## Zymomonas mobilis DUF721 domain-containing protein (ZMO1676)

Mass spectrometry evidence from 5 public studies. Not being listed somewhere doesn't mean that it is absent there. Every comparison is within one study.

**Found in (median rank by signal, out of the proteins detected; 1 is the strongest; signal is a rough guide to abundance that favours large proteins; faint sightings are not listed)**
cultured cells | rank 740 of 1600 (3 studies, 440 to 1000)

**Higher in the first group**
cellobiose-adapted growth vs glucose growth, in cell pellets of Zymomonas mobilis ZM4 expressing Caulobacter crescentus glycosyl hydrolase GH3: 1.9-fold (n=3)

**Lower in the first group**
0.1 M isobutanol vs untreated minimal medium, in Zymomonas mobilis ZM4 cultures grown anaerobically: 3.6-fold (n=4)
0.15 M isobutanol vs untreated minimal medium, in Zymomonas mobilis ZM4 cultures grown anaerobically: 3.5-fold (n=4)